High-affinity branched-chain amino acid transport system permease protein BraE (braE), Pseudomonas aeruginosa

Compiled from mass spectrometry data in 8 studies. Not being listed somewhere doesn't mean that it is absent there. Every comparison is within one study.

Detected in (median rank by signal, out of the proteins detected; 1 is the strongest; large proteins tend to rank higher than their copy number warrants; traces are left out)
cultured cells  rank 1500 of 3800 (6 studies, 930 to 2500)
cultured cells (Pseudomonas aeruginosa with Pseudomonas phage phiKZ)  rank 1800 of 3300 (1 study)
cultured cells (Pseudomonas aeruginosa with Pseudomonas phage WCHPA-P1)  rank 2000 of 3400 (1 study)

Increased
Pseudomonas aeruginosa UCBPP-PA14 cells in MOPS minimal medium; nutrient-replete growth vs 48 h nitrogen starvation: 2.1x (n=4)

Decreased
Pseudomonas aeruginosa clinical isolate LESB58 grown in cation-adjusted Mueller-Hinton broth; hydrogen peroxide (2 h) vs untreated 2 h control: 3.1x (n=4)